Gkn1 Gastrokine-1 in Mus musculus

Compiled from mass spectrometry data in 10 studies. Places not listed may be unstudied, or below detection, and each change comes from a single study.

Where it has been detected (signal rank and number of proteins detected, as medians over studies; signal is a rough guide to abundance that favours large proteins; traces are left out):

- stomach	no. 38 of 7700 (3 studies, 24 to 190)
- gastric epithelial cells	no. 50 of 4400 (1 study)
- urine	no. 580 of 1300 (2 studies, 87 to 1100)

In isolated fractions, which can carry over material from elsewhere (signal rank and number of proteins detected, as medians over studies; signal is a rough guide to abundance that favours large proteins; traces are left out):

- blood serum, VLDL	no. 280 of 960 (1 study)
- 8661 pancreatic cancer cells, culture medium	no. 720 of 2600 (1 study)

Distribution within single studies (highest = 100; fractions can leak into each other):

- stomach 100

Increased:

- adenine-induced chronic kidney disease vs control diet, both vehicle-treated, in blood serum of adult male C57BL/6JCrl mice: 1.7x (n=5)
- 24 h starvation vs untreated, in cultured Kras-driven mouse cancer cells (PMXS vector control line): 1.5x (n=3)
- proximal tubule megalin deletion vs Cre-negative control, before cardiac arrest and CPR, in 24 h urine collections from adult LRP2(fl/fl);apoE-Cre mice: 35x (n=2)